Title: Pseudomonas putida ddlB D-alanine--D-alanine ligase B

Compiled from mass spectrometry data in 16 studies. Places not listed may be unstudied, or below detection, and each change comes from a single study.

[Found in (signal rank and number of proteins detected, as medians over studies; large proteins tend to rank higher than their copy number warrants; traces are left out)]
• cultured cells [no. 640 of 2000 (16 studies, middle half 520 to 760)]

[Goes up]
• 48 h vs 8 h in tubes [Pseudomonas putida KT2440 engineered strain 2595]: 1.6x (n=3)

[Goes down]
• acetate-evolved clone vs parental strain, both grown in 100 mM acetate [genome-reduced Pseudomonas putida KT2440 SEM1.4 cells grown on acetate minimal medium]: 1.8x (n=4)